Chaperone protein HtpG (htpG), Bacteroides thetaiotaomicron

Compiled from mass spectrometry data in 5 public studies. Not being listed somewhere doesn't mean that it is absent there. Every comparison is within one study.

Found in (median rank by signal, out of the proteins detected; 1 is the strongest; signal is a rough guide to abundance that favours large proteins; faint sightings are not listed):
cultured cells; no. 100 of 1900 (4 studies, 50 to 220)
cultured cells (Bacteroides thetaiotaomicron with Agathobacter rectalis); no. 110 of 2000 (1 study)

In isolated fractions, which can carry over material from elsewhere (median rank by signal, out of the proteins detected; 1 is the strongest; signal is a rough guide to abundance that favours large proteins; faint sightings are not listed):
cultured cells, membranes; no. 300 of 3200 (1 study)

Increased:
BT1221 (G6PDH) deletion vs wild type — whole cells of Bacteroides thetaiotaomicron VPI-5482 — 1.7-fold (n=6)